# Arabidopsis thaliana 26.5 kDa heat shock protein, mitochondrial (HSP26.5)

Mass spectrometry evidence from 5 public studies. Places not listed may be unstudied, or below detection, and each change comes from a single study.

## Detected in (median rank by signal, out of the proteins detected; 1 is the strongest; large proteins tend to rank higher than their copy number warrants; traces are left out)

seed: rank 700 of 4400 (2 studies, 240 to 1100)
dry seed: rank 1200 of 2800 (1 study)

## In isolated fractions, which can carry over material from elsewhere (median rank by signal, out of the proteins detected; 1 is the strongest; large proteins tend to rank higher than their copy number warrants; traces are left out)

seed, monosomes: rank 1100 of 6300 (1 study)
seed, polysomes: rank 1600 of 5300 (1 study)

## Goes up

imbibed (48 h) vs after-ripened seeds, monosomal fraction [seeds of Arabidopsis thaliana accession Cvi-0]: 2-fold (n=3)
Cvi-0 vs Col-0, imbibed seeds, monosomal fraction [seeds of Arabidopsis thaliana accession Cvi-0 vs seeds of Arabidopsis thaliana accession Col-0]: 15-fold (n=3)
Cvi-0 vs Col-0, imbibed seeds, polysomal fraction [seeds of Arabidopsis thaliana accession Cvi-0 vs seeds of Arabidopsis thaliana accession Col-0]: 8.8-fold (n=3)
lon1-1 mutant vs wild type Col-0 [8-day-old dark-grown seedlings of Arabidopsis thaliana]: quantified only in lon1-1 mutant (n=3)

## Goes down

YFP-AFP2 overexpression vs dwa1 dwa2 double mutant, both in dwa1 dwa2 background [dry seeds of Arabidopsis thaliana]: 2.6-fold (n=3)
imbibed (48 h) vs after-ripened seeds, monosomal fraction [seeds of Arabidopsis thaliana accession Col-0]: 4.8-fold (n=3)